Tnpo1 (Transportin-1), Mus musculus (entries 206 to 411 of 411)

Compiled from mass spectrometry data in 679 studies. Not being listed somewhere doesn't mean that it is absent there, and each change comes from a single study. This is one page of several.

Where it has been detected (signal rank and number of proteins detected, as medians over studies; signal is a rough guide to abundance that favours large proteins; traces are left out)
- LSK hematopoietic stem and progenitor cells — rank 800 of 1500 (1 study)
- hippocampal neurons — rank 1800 of 8000 (1 study)
- reprogrammed hepatocytes — rank 1300 of 3800 (1 study)
- inhibitory forebrain neurons — rank 1300 of 3800 (1 study)
- Hoxb8-derived macrophages — rank 1500 of 5100 (2 studies, 1300 to 1700)
- neuroblastoma tumor — rank 1900 of 8200 (2 studies, 830 to 3000)
- dorsal root ganglion — rank 1900 of 7900 (3 studies, 1800 to 2000)
- RAW264.7 cells (Mus musculus with Streptococcus suis) — rank 1100 of 2800 (1 study)
- small intestine — rank 1600 of 6000 (2 studies, 1500 to 1800)
- alveolar macrophages — rank 1300 of 4000 (1 study)
- gonadal adipose tissue — rank 1700 of 6400 (1 study)
- colon — rank 1300 of 3700 (10 studies, middle half 970 to 1500)
- pancreatic cancer organoids — rank 1600 of 5100 (1 study)
- sciatic nerve — rank 1400 of 3900 (4 studies, 620 to 1900)
- Paneth cells — rank 1500 of 4600 (1 study)
- cultured microglia — rank 1800 of 7000 (1 study)
- intestine — rank 1700 of 6000 (4 studies, 1500 to 2400)
- kidney — rank 1600 of 5200 (23 studies, middle half 1400 to 2100)
- muscle — rank 1300 of 3500 (2 studies, 820 to 1800)
- C2C12 myotubes — rank 1400 of 3700 (4 studies, 1000 to 1700)
- circle of Willis — rank 1400 of 4000 (1 study)
- heart left ventricle — rank 1500 of 4600 (4 studies, 1200 to 2700)
- subcutaneous adipose tissue — rank 1800 of 6200 (2 studies, 1600 to 1900)
- hypothalamus — rank 1900 of 6700 (4 studies, 770 to 2600)
- adipose tissue — rank 1900 of 6500 (1 study)
- granulosa cells — rank 1300 of 3200 (1 study)
- splenic red pulp macrophages — rank 1800 of 6400 (1 study)
- osteoclasts — rank 1400 of 3400 (1 study)
- peripheral nerve — rank 1300 of 2900 (1 study)
- type II pneumocytes — rank 940 of 1600 (1 study)
- blood basophils — rank 1400 of 3700 (1 study)
- cortical neurons — rank 1800 of 5800 (6 studies, 940 to 2700)
- cortical astrocytes — rank 1900 of 6500 (1 study)
- Paneth cells (Mus musculus with Salmonella enterica) — rank 1600 of 4600 (1 study)
- monocytic MDSCs — rank 1000 of 1900 (1 study)
- liver — rank 1700 of 5100 (78 studies, middle half 1500 to 2100)
- subcutaneous white adipose tissue — rank 1900 of 6100 (3 studies, 1700 to 2100)
- Hoxb8-FL cells — rank 1300 of 2600 (1 study)
- intestinal epithelial cells — rank 2100 of 7300 (1 study)
- hippocampal slice culture — rank 1100 of 1800 (1 study)
- cortex — rank 2100 of 6700 (1 study)
- cardiomyocytes — rank 1600 of 3900 (2 studies, 1200 to 2000)
- macrophages — rank 1900 of 5500 (2 studies, 1400 to 2400)
- cecum — rank 1700 of 4200 (1 study)
- visceral adipose tissue — rank 2100 of 6300 (2 studies, 1600 to 2500)
- cerebellum — rank 2000 of 5500 (9 studies, middle half 1600 to 2400)
- jejunum — rank 2000 of 5400 (3 studies, 1400 to 2600)
- cerebral microvessels — rank 1300 of 2300 (1 study)
- brainstem — rank 1900 of 5000 (2 studies, 1600 to 2200)
- blood plasma — rank 1300 of 2400 (1 study)
- primary hepatocytes — rank 1900 of 4900 (2 studies, 1500 to 2400)
- colon epithelial cells — rank 1900 of 4700 (5 studies, 540 to 2500)
- heart — rank 1800 of 4500 (21 studies, middle half 1600 to 2300)
- brown adipose tissue — rank 1800 of 4300 (7 studies, 1100 to 2100)
- brain endothelial cells — rank 1800 of 4300 (5 studies, 1100 to 2200)
- ear dermis — rank 1200 of 2000 (1 study)
- skin — rank 1500 of 2700 (3 studies, 1000 to 1600)
- brain — rank 2200 of 6000 (25 studies, middle half 1900 to 3300)
- calvaria — rank 1900 of 4600 (1 study)
- synovial fluid — rank 1200 of 2000 (1 study)
- right ventricle — rank 2000 of 4900 (3 studies, 1600 to 2300)
- intestinal crypts — rank 1700 of 3800 (2 studies, 1600 to 1800)
- tibialis anterior muscle — rank 1500 of 3000 (1 study)
- right atrium — rank 2100 of 5500 (2 studies, 2000 to 2300)
- left atrium — rank 2100 of 5300 (2 studies, 1900 to 2300)
- kidney tubules — rank 2300 of 6100 (2 studies, 2200 to 2300)
- tendon — rank 1800 of 3600 (1 study)
- back skin dermis — rank 1300 of 1900 (1 study)
- spinal cord — rank 1700 of 3400 (4 studies, 1600 to 3400)
- cortico-hippocampal neurons — rank 1800 of 3800 (1 study)
- nucleus pulposus — rank 1900 of 4300 (1 study)
- soleus muscle — rank 2100 of 4800 (3 studies, 2000 to 2900)
- left ventricle — rank 2100 of 4900 (4 studies, 1600 to 2500)
- saliva — rank 1600 of 2700 (1 study)
- forearm bone — rank 2500 of 6400 (1 study)
- corpus callosum — rank 2200 of 5100 (2 studies, 1900 to 2600)
- small intestine epithelium — rank 2100 of 4200 (2 studies, 2000 to 2100)
- aorta — rank 2100 of 4400 (3 studies)
- prostate — rank 1800 of 3100 (2 studies, 1700 to 1800)
- thalamus — rank 3000 of 8800 (1 study)
- pelvis — rank 2500 of 6100 (1 study)
- muscle-tendon junction — rank 1900 of 3400 (1 study)
- heart infarct border zone — rank 1700 of 2900 (1 study)
- olfactory bulb — rank 2300 of 4800 (2 studies, 1700 to 2800)
- femur — rank 2600 of 6200 (1 study)
- cerebral cortex — rank 2700 of 6700 (8 studies, middle half 2200 to 3200)
- striatum — rank 2600 of 6100 (6 studies, 1000 to 4400)
- hippocampus — rank 2500 of 5600 (20 studies, middle half 2100 to 3000)
- skeletal muscle — rank 2100 of 3800 (7 studies, 1400 to 3000)
- rectus femoris muscle — rank 1800 of 2700 (1 study)
- sperm — rank 2400 of 4600 (2 studies, 2000 to 2800)
- cerebrospinal fluid — rank 1900 of 2800 (1 study)
- prefrontal cortex — rank 3100 of 6200 (3 studies, 2600 to 3800)
- lineage-negative bone marrow cells — rank 2500 of 4000 (1 study)
- quadriceps muscle — rank 2800 of 4700 (2 studies, 2600 to 3000)
- MH22a cells — rank 3400 of 6300 (1 study)
- forebrain excitatory neurons — rank 3000 of 4700 (1 study)

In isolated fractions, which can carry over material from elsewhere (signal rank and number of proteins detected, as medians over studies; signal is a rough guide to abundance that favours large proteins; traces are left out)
- epiblast stem cells, chromatin — rank 210 of 4000 (1 study)
- early differentiated embryonic stem cells, chromatin — rank 290 of 4200 (1 study)
- embryonic stem cells, cytosol — rank 380 of 3300 (1 study)
- embryonic stem cells, chromatin — rank 450 of 3900 (4 studies, 280 to 830)
- iKras PDAC cells, RNA-bound proteins (OOPS interface) — rank 390 of 2600 (1 study)
- M1 myeloid leukemia cells, cell surface — rank 250 of 990 (1 study)
- C2C12 cells, cytoplasm — rank 660 of 6900 (1 study)
- TKE2 cells, extracellular vesicles — rank 280 of 1200 (1 study)
- bone marrow, cytoplasm — rank 700 of 7300 (1 study)
- primary myoblasts, cytoplasm — rank 520 of 3800 (1 study)
- embryonic fibroblasts, cytoplasm — rank 380 of 2000 (1 study)
- embryonic fibroblasts, membranes — rank 560 of 3700 (1 study)
- retina, membranes — rank 320 of 1100 (1 study)
- pancreatic cancer cells, culture medium — rank 520 of 2800 (1 study)
- MH-S cells, extracellular vesicles — rank 680 of 4300 (1 study)
- gonadal white adipocytes, culture medium — rank 900 of 6900 (1 study)
- T-cell blasts, exosomes — rank 700 of 3500 (1 study)
- MC38 cells, culture medium — rank 500 of 1800 (1 study)
- 9091 pancreatic cancer cells, culture medium — rank 630 of 2700 (1 study)
- liver, nucleus — rank 640 of 2800 (1 study)
- iKras PDAC cells, OOPS organic phase — rank 670 of 2800 (1 study)
- small intestinal epithelial cells, cytosol — rank 910 of 4900 (1 study)
- brain, nucleus — rank 710 of 3100 (1 study)
- embryonic stem cells, nuclear extract — rank 740 of 3200 (2 studies, 650 to 830)
- gastrocnemius muscle, soluble fraction — rank 850 of 4300 (1 study)
- pluripotent stem cells, chromatin — rank 980 of 5600 (1 study)
- induced regulatory T cells, cell surface — rank 660 of 2400 (1 study)
- mesothelial cells, cytosol — rank 900 of 4200 (1 study)
- liver, extracellular matrix — rank 740 of 2800 (1 study)
- pancreas, soluble fraction — rank 890 of 4000 (1 study)
- E0771 LM2 cells, plasma membrane — rank 820 of 3300 (1 study)
- heart left ventricle, soluble fraction — rank 1100 of 5500 (1 study)
- retina photoreceptor segments, photoreceptor segments — rank 820 of 3000 (1 study)
- embryonic stem cells, nucleus — rank 1100 of 5400 (2 studies, 390 to 1800)
- intestinal organoids, mitochondria — rank 780 of 2700 (1 study)
- retina outer nuclear layer, outer nuclear layer — rank 850 of 3200 (1 study)
- C2C12 cells, nucleus — rank 1200 of 5800 (1 study)
- T-cell blasts, T-cell immunological synaptosomes — rank 880 of 3300 (1 study)
- embryonic stem cells, mitotic chromosomes — rank 860 of 3100 (1 study)
- bone marrow neutrophils, neutrophil extracellular traps — rank 1100 of 4600 (1 study)
- liver, cytoplasm — rank 1300 of 6600 (1 study)
- brain endothelial cells, extracellular vesicles — rank 1200 of 4900 (1 study)
- astrocytes, culture medium — rank 960 of 3400 (1 study)
- bone marrow neutrophils, neutrophil extracellular traps (Mus musculus with SFTS virus) — rank 1100 of 4200 (1 study)
- stem cells, chromatin — rank 1200 of 4300 (1 study)
- striatum, synaptosomes — rank 1900 of 7800 (1 study)
- liver, nuclear extract — rank 1900 of 6500 (1 study)
- bone marrow, membranes — rank 2500 of 8500 (1 study)

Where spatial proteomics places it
- cytoplasm — liver

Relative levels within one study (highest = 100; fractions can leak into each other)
- left atrium 100, right atrium 87, right ventricle 50, left ventricle 43
- liver 100, kidney 63, brain 44
- thymus 100, spleen 67, kidney 1
- BV-2 cells 100, microglia 82, cultured microglia 39
- lung 100, bone marrow 80, spleen 76, stomach 72, down to skeletal muscle 16
- fractions of neural stem cells: cytosol 100, whole 68, nucleus 34
- fractions of 4T1 cells: large extracellular vesicles 100, blebbisomes 96, 2800 g pellet 78, small extracellular vesicles 59, down to motile vesicles 14

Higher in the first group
- primary B cells from mouse lymph nodes; activated vs naive: 1.6x (n=3)
- B cells purified from lymph nodes of adult C57BL/6 mice; anti-IgM (40 h) vs naive: 1.8x (n=3)
- B cells purified from lymph nodes of adult C57BL/6 mice; anti-IgM + anti-CD40 (40 h) vs naive: 1.9x (n=3)
- B cells purified from lymph nodes of adult C57BL/6 mice; anti-IgM + anti-CD40 + IL-4 (40 h) vs naive: 1.8x (n=3)
- B cells purified from lymph nodes of adult C57BL/6 mice; anti-IgM + IL-4 (40 h) vs naive: 1.5x (n=3)
- blastocysts from C57BL/6J female x PWK/PhJ male mice, cultured in vitro from 8-cell embryos vs full-grown oocytes of C57BL/6J female mice; blastocyst vs full-grown oocyte: 1.5x (n=2)
- isolated colonic epithelial cells of mice; Citrobacter rodentium infection (14 days) vs uninfected, in epithelial Dhps-deleted mice: 2.1x (n=3)
- mouse embryonic fibroblasts and early iPSC colonies during reprogramming with Yamanaka factors; day 3 vs day 0 of reprogramming, wild-type: 1.6x (n=3)
- heart tissue of mice; heterozygous Chchd10 mutant knock-in vs wild type: 1.4x (n=4)
- kidney of adult mice; unilateral ureteral obstruction vs sham operation: 4.6x (n=5)
- kidney of 21-month-old male C57BL/6J mice; young plasma sEV injection vs PBS injection: 1.3x (n=4)
- triceps muscle of mice; exercise training vs sedentary: quantified only in Trained (n=5)

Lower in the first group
- secreted proteins in concentrated culture supernatant of mouse 9091 pancreatic cancer cells; trametinib plus nintedanib (7 days) vs untreated: 1.9x (n=3)
- EpCAM+ colonic epithelial cells sorted from distal colon of C57BL/6 mice; wild-type C. rodentium-attached cells (6 dpi) vs uninfected: 1.9x (n=3)
- EpCAM+ colonic epithelial cells sorted from distal colon of C57BL/6 mice; CRM12 C. rodentium-attached cells (6 dpi) vs uninfected: 2x (n=3)
- mouse embryonic fibroblasts and early iPSC colonies during reprogramming with Yamanaka factors; CYLD-deficient vs wild-type, day 3 of reprogramming: 1.6x (n=3)
- cultured primary mouse mast cells; IL-4 vs untreated: 1.7x (n=4)
- cultured primary mouse mast cells; IgE and IL-4 vs untreated: 2.3x (n=4)
- cultured primary mouse mast cells; IL-4 and IL-33 vs untreated: 1.5x (n=4)
- oocyte-like cells (mini-oocytes) induced in culture from mouse embryonic stem cells vs fully grown oocytes collected from ovaries of mice; 4F mini-oocytes (day 21) vs in vivo fully grown oocytes: 1.9x (n=3)
- mouse NIH-3T3 fibroblasts; valinomycin vs vehicle: 1.7x (n=3)
- nucleus pulposus tissue from caudal intervertebral discs of mice; increased flexion loading (Ca3-6) vs normal loading (Ca6-9), in Sdc4 knockout mice: 2.4x (n=3)

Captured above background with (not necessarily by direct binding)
- Strep-Tactin pull-downs from short-term expanded primary CD4+ T cells of mice; CD5-OST pull-down vs wild-type control pull-down, not stimulated: 37x (n=3)
- Strep-Tactin pull-downs from short-term expanded primary CD4+ T cells of mice; CD5-OST pull-down vs wild-type control pull-down, anti-CD3 and anti-CD4 stimulation for 30 s: 40x (n=3)
- Strep-Tactin pull-downs from short-term expanded primary CD4+ T cells of mice; CD5-OST pull-down vs wild-type control pull-down, anti-CD3 and anti-CD4 stimulation for 120 s: 45x (n=3)
- Strep-Tactin pull-downs from short-term expanded primary CD4+ T cells of mice; CD5-OST pull-down vs wild-type control pull-down, pervanadate for 300 s: 33x (n=3)
- Strep-Tactin pull-downs from primary CD4+ T cells of mice; CD2-OST pull-down vs untagged wild-type control, non-stimulated: 9.1x (n=3)
- Strep-Tactin pull-downs from primary CD4+ T cells of mice; CD2-OST pull-down vs untagged wild-type control, both after 5 min anti-CD2 stimulation: quantified only in CD2-OST anti-CD2 5 min (n=3)
- streptavidin pull-downs of BirA*-fusion proximity labeling in mouse embryonic fibroblasts (MEFs); BirA*-Roquin-1 pull-down vs BirA* alone: 16x (n=4)
- anti-FLAG pull-downs from Atg7 knockout mouse embryonic fibroblasts; ATG7(1) pull-down vs empty vector pull-down: 2.4x (n=3)
- control-antibody and anti-ESRRB chromatin immunoprecipitates from crosslinked mouse E14 embryonic stem cells; anti-ESRRB IP vs control antibody IP, asynchronous cells: 15x (n=3)
- streptavidin pull-downs from mouse embryonic stem cells; mTurbo-RBM7 (10 min biotin) vs untagged cells (10 min biotin): quantified only in RBM7 10 min (n=3)
- immunoprecipitates from wild-type E16.5 foetal testes of mice; anti-TPR IP vs control rabbit serum IP: quantified only in TPR IP (n=3)
- biotinylated proteins captured from hippocampal CA1 pyramidal neurons of mice; Homer1 intrabody-TurboID vs control TurboID: 4.9x (n=4)
- anti-HA pull-downs from IFN-γ-stimulated mGBP2-knockout mouse embryonic fibroblasts; HA-mGBP2 pull-down vs empty vector pull-down, both infected with Toxoplasma gondii ME49 for 2 h: 2.8x (n=5)
- anti-FLAG pull-downs from conditionally immortalized mouse podocytes (hsMPs) expressing 3XFLAG-tagged protein; 3XFLAG-TAZ pull-down vs 3XFLAG-Ruby pull-down: quantified only in TAZ bait (n=5)

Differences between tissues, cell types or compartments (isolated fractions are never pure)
- extracellular vesicles from mouse 4T1 breast cancer cells; MoVes vs small EVs: 3.6x lower (n=3)
- extracellular vesicles from mouse 4T1 breast cancer cells; MoVes vs large EVs: 8x lower (n=3)
- Mus musculus; isolated brain endothelial cells vs full brain tissue: 2.5x higher (n=4)
- Mus musculus; GFP-positive interneurons vs GFP-negative cells, both sham: 1.6x lower (n=6)
- Mus musculus; kidney vs brain: 1.4x higher (n=2)
- Mus musculus nuclear extract; kidney vs liver, ZT4: 1.5x lower (n=3)
- heart tissue of mice; left atrium vs left ventricle: 2.2x higher (n=3)
- Mus musculus; liver vs brain: 2.3x higher (n=2)
- mouse neural stem cells; nucleus vs whole cell input: 2x lower (n=4)
- mouse neural stem cells; nucleus vs cytosol: 3x lower (n=4)
- Mus musculus; podocytes vs endothelial cells: 1.7x lower (n=5)
- heart tissue of mice; right atrium vs right ventricle: 1.6x higher (n=3)
- Mus musculus T-cell blasts; TIS vs parental cell lysate: 1.7x lower (n=3)
- Mus musculus T-cell blasts; exosomes vs parental cell lysate: 12x lower (n=3)
- Mus musculus T-cell blasts; TIS vs parental cell lysate: 12x lower (n=3)

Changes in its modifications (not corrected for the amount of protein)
- S32 phosphorylation (Q8BFY9): mouse Ba/F3 pro-B cells expressing JAK2; EPO vs untreated, wild-type JAK2: 4.2x lower (n=4)
- S32 phosphorylation (Q8BFY9): mouse Ba/F3 pro-B cells expressing JAK2; ruxolitinib and EPO vs EPO alone, wild-type JAK2: 2.1x higher (n=4)